## LOC100273860 – Glutaredoxin-dependent peroxiredoxin in Zea mays [B4FSM5]

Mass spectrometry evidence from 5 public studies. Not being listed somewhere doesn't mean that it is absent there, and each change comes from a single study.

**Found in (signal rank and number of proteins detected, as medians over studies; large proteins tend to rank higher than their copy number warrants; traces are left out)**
leaf	no. 660 of 1600 (2 studies, 520 to 800)
root	no. 920 of 1600 (2 studies, 510 to 1300)

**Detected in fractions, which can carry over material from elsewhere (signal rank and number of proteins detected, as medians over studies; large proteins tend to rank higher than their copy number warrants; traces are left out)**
root, soluble fraction	no. 230 of 1100 (1 study)

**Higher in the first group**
PEG osmotic stress vs control in tolerant line — leaves of popcorn maize seedlings of the osmotic-tolerant inbred line 1824-2 — 2.1-fold (n=3)